Title: PE 22:5_22:6

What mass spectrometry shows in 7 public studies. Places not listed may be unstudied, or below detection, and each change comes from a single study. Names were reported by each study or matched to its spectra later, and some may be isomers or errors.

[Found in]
- skeletal muscle (Danio rerio) | 1 study
- MIA PaCa-2 cells (Homo sapiens) | 1 study
- dorsolateral prefrontal cortex (Homo sapiens) | 1 study
- skeletal muscle (Mus musculus) | 1 study
- liver (Mus musculus) | 1 study
- brain (Mus musculus) | 1 study
- optic chiasm (Xenopus laevis) | 1 study
- optic tectum (Xenopus laevis) | 1 study

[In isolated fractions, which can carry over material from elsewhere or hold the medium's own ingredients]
- skeletal muscle, mitochondria (Mus musculus) | 1 study